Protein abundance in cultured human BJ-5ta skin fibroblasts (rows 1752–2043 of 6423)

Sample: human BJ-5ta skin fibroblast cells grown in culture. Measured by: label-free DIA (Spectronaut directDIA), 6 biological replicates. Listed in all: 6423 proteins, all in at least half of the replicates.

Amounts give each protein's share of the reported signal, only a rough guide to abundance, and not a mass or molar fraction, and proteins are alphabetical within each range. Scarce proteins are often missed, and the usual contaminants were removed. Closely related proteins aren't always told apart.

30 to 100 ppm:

| gene name | protein |
| --- | --- |
| ACAA2 | 3-ketoacyl-CoA thiolase, mitochondrial |
| ACACA | Acetyl-CoA carboxylase 1 |
| ACAP2 | Arf-GAP with coiled-coil, ANK repeat and PH domain-containing protein 2 |
| ACY1 | Aminoacylase-1 |
| ADD3 | Gamma-adducin |
| ADSL | Adenylosuccinate lyase |
| AFAP1 | Actin filament-associated protein 1 |
| AGPS | Alkyldihydroxyacetonephosphate synthase, peroxisomal |
| ALAD | Delta-aminolevulinic acid dehydratase |
| ANP32E | Acidic leucine-rich nuclear phosphoprotein 32 family member E |
| AP3S1 | AP-3 complex subunit sigma-1 |
| APOL2 | Apolipoprotein L2 |
| ARFGAP2 | ADP-ribosylation factor GTPase-activating protein 2 |
| ARFIP1 | Arfaptin-1 |
| ARID1A | AT-rich interactive domain-containing protein 1A |
| ARL3 | ADP-ribosylation factor-like protein 3 |
| ARPC5L | Actin-related protein 2/3 complex subunit 5-like protein |
| ATP13A1 | Endoplasmic reticulum transmembrane helix translocase |
| ATP5F1D | ATP synthase F(1) complex subunit delta, mitochondrial |
| BCL2L2 | Bcl-2-like protein 2 |
| BLMH | Bleomycin hydrolase |
| BPNT1 | 3'(2'),5'-bisphosphate nucleotidase 1 |
| BYSL | Bystin |
| CASP1 | Caspase-1 |
| CBFB | Core-binding factor subunit beta |
| CBX5 | Chromobox protein homolog 5 |
| CCDC6 | Coiled-coil domain-containing protein 6 |
| CD2BP2 | CD2 antigen cytoplasmic tail-binding protein 2 |
| CD81 | CD81 antigen |
| CDC42EP1 | Cdc42 effector protein 1 |
| CDC73 | Parafibromin |
| CHCHD2 | Coiled-coil-helix-coiled-coil-helix domain-containing protein 2 |
| CHP1 | Calcineurin B homologous protein 1 |
| CIAO1 | Probable cytosolic iron-sulfur protein assembly protein CIAO1 |
| CIRBP | Cold-inducible RNA-binding protein |
| CLASP1 | CLIP-associating protein 1 |
| CLINT1 | Clathrin interactor 1 |
| CLIP2 | CAP-Gly domain-containing linker protein 2 |
| CLNS1A | Methylosome subunit pICln |
| CMAS | N-acylneuraminate cytidylyltransferase |
| CNN1 | Calponin-1 |
| COL5A1 | Collagen alpha-1(V) chain |
| COPG2 | Coatomer subunit gamma-2 |
| CPSF1 | Cleavage and polyadenylation specificity factor subunit 1 |
| CPSF2 | Cleavage and polyadenylation specificity factor subunit 2 |
| CPSF3 | Cleavage and polyadenylation specificity factor subunit 3 |
| CRIM1 | Cysteine-rich motor neuron 1 protein |
| CSK | Tyrosine-protein kinase CSK |
| CSNK2A2 | Casein kinase II subunit alpha' |
| CTSL | Procathepsin L |
| CUL3 | Cullin-3 |
| CZIB | CXXC motif containing zinc binding protein |
| DCPS | m7GpppX diphosphatase |
| DDAH2 | Putative hydrolase DDAH2 |
| DDX24 | ATP-dependent RNA helicase DDX24 |
| DDX54 | ATP-dependent RNA helicase DDX54 |
| DHRS4 | Dehydrogenase/reductase SDR family member 4 |
| DHX16 | Pre-mRNA-splicing factor ATP-dependent RNA helicase DHX16 |
| DNAJB4 | DnaJ homolog subfamily B member 4 |
| DNAJC10 | DnaJ homolog subfamily C member 10 |
| DNAJC9 | DnaJ homolog subfamily C member 9 |
| DOCK5 | Dedicator of cytokinesis protein 5 |
| DRG2 | Developmentally-regulated GTP-binding protein 2 |
| ECE1 | Endothelin-converting enzyme 1 |
| ECI2 | Enoyl-CoA delta isomerase 2 |
| EIF2B1 | Translation initiation factor eIF2B subunit alpha |
| ELAC2 | Zinc phosphodiesterase ELAC protein 2 |
| ELMO2 | Engulfment and cell motility protein 2 |
| ELP1 | Elongator complex protein 1 |
| ENG | Endoglin |
| ENSP00000293195.5 |  |
| ENSP00000358872.4 |  |
| ENSP00000359098.2 |  |
| ENSP00000366311.2 |  |
| ENSP00000392828.1 |  |
| ENSP00000405178.2 |  |
| ENSP00000408108.3 |  |
| ENSP00000425956.2 |  |
| ENSP00000461324.1 |  |
| ENSP00000485350.1 |  |
| ENSP00000493897.1 |  |
| ENSP00000494185.1 |  |
| EPS15 | Epidermal growth factor receptor substrate 15 |
| EPS8 | Epidermal growth factor receptor kinase substrate 8 |
| ERGIC1 | Endoplasmic reticulum-Golgi intermediate compartment protein 1 |
| EXOC6B | Exocyst complex component 6B |
| EXOSC6 | Exosome complex component MTR3 |
| FAF1 | FAS-associated factor 1 |
| FAM98B | Protein FAM98B |
| FHIP2A | FHF complex subunit HOOK interacting protein 2A |
| FKBP15 | FK506-binding protein 15 |
| FMR1 | Fragile X messenger ribonucleoprotein 1 |
| FNDC3A | Fibronectin type-III domain-containing protein 3A |
| FNDC3B | Fibronectin type III domain-containing protein 3B |
| FNTA | Protein farnesyltransferase/geranylgeranyltransferase type-1 subunit alpha |
| FTO | Alpha-ketoglutarate-dependent dioxygenase FTO |
| FXR2 | RNA-binding protein FXR2 |
| GAK | Cyclin-G-associated kinase |
| GAR1 | H/ACA ribonucleoprotein complex subunit 1 |
| GNL2 | Nucleolar GTP-binding protein 2 |
| GOLIM4 | Golgi integral membrane protein 4 |
| GPKOW | G-patch domain and KOW motifs-containing protein |
| GSTK1 | Glutathione S-transferase kappa 1 |
| GTPBP1 | GTP-binding protein 1 |
| H6PD | GDH/6PGL endoplasmic bifunctional protein |
| HBS1L | HBS1-like protein |
| HERC1 | Probable E3 ubiquitin-protein ligase HERC1 |
| HEXA | Beta-hexosaminidase subunit alpha |
| HGH1 | Protein HGH1 homolog |
| HMGN2 | Non-histone chromosomal protein HMG-17 |
| HNRNPL | Heterogeneous nuclear ribonucleoprotein L |
| HNRNPLL | Heterogeneous nuclear ribonucleoprotein L-like |
| HSD17B12 | Very-long-chain 3-oxoacyl-CoA reductase |
| HSPB8 | Heat shock protein beta-8 |
| HYPK | Huntingtin-interacting protein K |
| IGBP1 | Immunoglobulin-binding protein 1 |
| INPP4B | Inositol polyphosphate 4-phosphatase type II |
| INPPL1 | Phosphatidylinositol 3,4,5-trisphosphate 5-phosphatase 2 |
| ITPRID2 | Protein ITPRID2 |
| KIF11 | Kinesin-like protein KIF11 |
| KIF2A | Kinesin-like protein KIF2A |
| KLC2 | Kinesin light chain 2 |
| KYAT3 | Kynurenine--oxoglutarate transaminase 3 |
| LETM1 | Mitochondrial proton/calcium exchanger protein |
| LMF2 | Lipase maturation factor 2 |
| LMOD1 | Leiomodin-1 |
| LRRC40 | Leucine-rich repeat-containing protein 40 |
| LSM2 | U6 snRNA-associated Sm-like protein LSm2 |
| LSM8 | U6 snRNA-associated Sm-like protein LSm8 |
| LYPLA1 | Acyl-protein thioesterase 1 |
| LYPLA2 | Acyl-protein thioesterase 2 |
| MAPK1IP1L | MAPK-interacting and spindle-stabilizing protein-like |
| MCMBP | Mini-chromosome maintenance complex-binding protein |
| MEAK7 | MTOR-associated protein MEAK7 |
| MESD | LRP chaperone MESD |
| MICAL1 | [F-actin]-monooxygenase MICAL1 |
| MMS19 | MMS19 nucleotide excision repair protein homolog |
| MRE11 | Double-strand break repair protein MRE11 |
| MTMR6 | Phosphatidylinositol-3,5-bisphosphate 3-phosphatase MTMR6 |
| MXRA8 | Matrix remodeling-associated protein 8 |
| NCBP1 | Nuclear cap-binding protein subunit 1 |
| NCOR2 | Nuclear receptor corepressor 2 |
| NDUFB9 | NADH dehydrogenase [ubiquinone] 1 beta subcomplex subunit 9 |
| NDUFV1 | NADH dehydrogenase [ubiquinone] flavoprotein 1, mitochondrial |
| NDUFV2 | NADH dehydrogenase [ubiquinone] flavoprotein 2, mitochondrial |
| NECAP2 | Adaptin ear-binding coat-associated protein 2 |
| NEDD1 | Protein NEDD1 |
| NFKB1 | Nuclear factor NF-kappa-B p105 subunit |
| NFKB2 | Nuclear factor NF-kappa-B p100 subunit |
| NHP2 | H/ACA ribonucleoprotein complex subunit 2 |
| NIBAN1 | Protein Niban 1 |
| NLE1 | Notchless protein homolog 1 |
| NLN | Neurolysin, mitochondrial |
| NNMT | Nicotinamide N-methyltransferase |
| NRBP1 | Nuclear receptor-binding protein |
| NTMT1 | N-terminal Xaa-Pro-Lys N-methyltransferase 1 |
| NUP37 | Nucleoporin Nup37 |
| NUP43 | Nucleoporin Nup43 |
| NUP50 | Nuclear pore complex protein Nup50 |
| NUP54 | Nucleoporin p54 |
| NUP88 | Nuclear pore complex protein Nup88 |
| OPA1 | Dynamin-like GTPase OPA1, mitochondrial |
| P3H4 | Endoplasmic reticulum protein SC65 |
| PABPN1 | Polyadenylate-binding protein 2 |
| PACS1 | Phosphofurin acidic cluster sorting protein 1 |
| PAWR | PRKC apoptosis WT1 regulator protein |
| PCOLCE | Procollagen C-endopeptidase enhancer 1 |
| PDE12 | 2',5'-phosphodiesterase 12 |
| PDIA5 | Protein disulfide-isomerase A5 |
| PIN1 | Peptidyl-prolyl cis-trans isomerase NIMA-interacting 1 |
| PITHD1 | PITH domain-containing protein 1 |
| PITPNA | Phosphatidylinositol transfer protein alpha isoform |
| PLD3 | 5'-3' exonuclease PLD3 |
| PLIN2 | Perilipin-2 |
| PLP2 | Proteolipid protein 2 |
| PLPBP | Pyridoxal phosphate homeostasis protein |
| PLRG1 | Pleiotropic regulator 1 |
| PMM2 | Phosphomannomutase 2 |
| PMPCA | Mitochondrial-processing peptidase subunit alpha |
| PNPT1 | Polyribonucleotide nucleotidyltransferase 1, mitochondrial |
| POGLUT3 | Protein O-glucosyltransferase 3 |
| POLDIP2 | Polymerase delta-interacting protein 2 |
| POLDIP3 | Polymerase delta-interacting protein 3 |
| POLR2E | DNA-directed RNA polymerases I, II, and III subunit RPABC1 |
| POP1 | Ribonucleases P/MRP protein subunit POP1 |
| PPID | Peptidyl-prolyl cis-trans isomerase D |
| PPIF | Peptidyl-prolyl cis-trans isomerase F, mitochondrial |
| PPIL1 | Peptidyl-prolyl cis-trans isomerase-like 1 |
| PPM1F | Protein phosphatase 1F |
| PPP1R9B | Neurabin-2 |
| PPP2R1B | Serine/threonine-protein phosphatase 2A 65 kDa regulatory subunit A beta isoform |
| PPP2R5C | Serine/threonine-protein phosphatase 2A 56 kDa regulatory subunit gamma isoform |
| PPP4R1 | Serine/threonine-protein phosphatase 4 regulatory subunit 1 |
| PRKAA1 | 5'-AMP-activated protein kinase catalytic subunit alpha-1 |
| PRNP | Major prion protein |
| PRP4K | Serine/threonine-protein kinase PRP4 homolog |
| PRPF3 | U4/U6 small nuclear ribonucleoprotein Prp3 |
| PSMB8 | Proteasome subunit beta type-8 |
| PSMD10 | 26S proteasome non-ATPase regulatory subunit 10 |
| PUM3 | Pumilio homolog 3 |
| PYCR2 | Pyrroline-5-carboxylate reductase 2 |
| RAB8A | Ras-related protein Rab-8A |
| RABGGTA | Geranylgeranyl transferase type-2 subunit alpha |
| RACGAP1 | Rac GTPase-activating protein 1 |
| RAD21 | Double-strand-break repair protein rad21 homolog |
| RASA4/RASA4B | Ras GTPase-activating protein 4 |
| RBM10 | RNA-binding protein 10 |
| RBM8A | RNA-binding protein 8A |
| RBMS2 | RNA-binding motif, single-stranded-interacting protein 2 |
| RELCH | RAB11-binding protein RELCH |
| RFC2 | Replication factor C subunit 2 |
| RFC4 | Replication factor C subunit 4 |
| RIPK1 | Receptor-interacting serine/threonine-protein kinase 1 |
| RND3 | Rho-related GTP-binding protein RhoE |
| RPA2 | Replication protein A 32 kDa subunit |
| RPS6KA3 | Ribosomal protein S6 kinase alpha-3 |
| RRP9 | U3 small nucleolar RNA-interacting protein 2 |
| RTF1 | RNA polymerase-associated protein RTF1 homolog |
| RUFY1 | RUN and FYVE domain-containing protein 1 |
| SACM1L | Phosphatidylinositol-3-phosphatase SAC1 |
| SAP18 | Histone deacetylase complex subunit SAP18 |
| SCCPDH | Saccharopine dehydrogenase-like oxidoreductase |
| SEC11A | Signal peptidase complex catalytic subunit SEC11A |
| SEC24B | Protein transport protein Sec24B |
| SEC61B | Protein transport protein Sec61 subunit beta |
| SEC63 | Translocation protein SEC63 homolog |
| SEPTIN8 | Septin-8 |
| SFXN1 | Sideroflexin-1 |
| SH3GLB2 | Endophilin-B2 |
| SHC1 | SHC-transforming protein 1 |
| SLC25A1 | Tricarboxylate transport protein, mitochondrial |
| SLC35B2 | Adenosine 3'-phospho 5'-phosphosulfate transporter 1 |
| SLC7A11 | Cystine/glutamate transporter |
| SLFN5 | Schlafen family member 5 |
| SLTM | SAFB-like transcription modulator |
| SMARCA4 | SWI/SNF-related matrix-associated actin-dependent regulator of chromatin subfamily A member 4 |
| SNRNP40 | U5 small nuclear ribonucleoprotein 40 kDa protein |
| SNRPD1 | Small nuclear ribonucleoprotein Sm D1 |
| SNX12 | Sorting nexin-12 |
| SNX5 | Sorting nexin-5 |
| SORBS3 | Vinexin |
| SPTLC1 | Serine palmitoyltransferase 1 |
| SRGAP1 | SLIT-ROBO Rho GTPase-activating protein 1 |
| SRXN1 | Sulfiredoxin-1 |
| STAT6 | Signal transducer and activator of transcription 6 |
| STK4 | Serine/threonine-protein kinase 4 |
| STRN | Striatin |
| STT3B | Dolichyl-diphosphooligosaccharide--protein glycosyltransferase subunit STT3B |
| STUB1 | E3 ubiquitin-protein ligase CHIP |
| STX12 | Syntaxin-12 |
| STXBP3 | Syntaxin-binding protein 3 |
| SUMO1 | Small ubiquitin-related modifier 1 |
| TACC1 | Transforming acidic coiled-coil-containing protein 1 |
| TBC1D15 | TBC1 domain family member 15 |
| TBL3 | Transducin beta-like protein 3 |
| TCIRG1 | V-type proton ATPase 116 kDa subunit a 3 |
| TIAL1 | Nucleolysin TIAR |
| TLE4 | Transducin-like enhancer protein 4 |
| TM9SF2 | Transmembrane 9 superfamily member 2 |
| TM9SF3 | Transmembrane 9 superfamily member 3 |
| TMEM109 | Voltage-gated monoatomic cation channel TMEM109 |
| TMX3 | Protein disulfide-isomerase TMX3 |
| TNPO3 | Transportin-3 |
| TOLLIP | Toll-interacting protein |
| TRIP13 | Pachytene checkpoint protein 2 homolog |
| TRMT1 | tRNA (guanine(26)-N(2))-dimethyltransferase |
| TRMT10C | tRNA methyltransferase 10 homolog C |
| TRMT112 | Multifunctional methyltransferase subunit TRM112-like protein |
| TSNAX | Translin-associated protein X |
| TTC1 | Tetratricopeptide repeat protein 1 |
| UAP1L1 | UDP-N-acetylhexosamine pyrophosphorylase-like protein 1 |
| UBE3A | Ubiquitin-protein ligase E3A |
| UBLCP1 | Ubiquitin-like domain-containing CTD phosphatase 1 |
| UQCRFS1 | Cytochrome b-c1 complex subunit Rieske, mitochondrial |
| UTP14A | U3 small nucleolar RNA-associated protein 14 homolog A |
| VAPB | Vesicle-associated membrane protein-associated protein B/C |
| VPS28 | Vacuolar protein sorting-associated protein 28 homolog |
| VPS4A | Vacuolar protein sorting-associated protein 4A |
| WASHC2A | WASH complex subunit 2A |
| WASL | Actin nucleation-promoting factor WASL |
| WDHD1 | WD repeat and HMG-box DNA-binding protein 1 |
| WDR43 | WD repeat-containing protein 43 |
| WDR44 | WD repeat-containing protein 44 |
| WNT5A | Protein Wnt-5a |
| XPO5 | Exportin-5 |
| XPO7 | Exportin-7 |
| YTHDF3 | YTH domain-containing family protein 3 |
| ZC3H14 | Zinc finger CCCH domain-containing protein 14 |
| ZNF326 | DBIRD complex subunit ZNF326 |
| ZPR1 | Zinc finger protein ZPR1 |
| ZRANB2 | Zinc finger Ran-binding domain-containing protein 2 |
| ZW10 | Centromere/kinetochore protein zw10 homolog |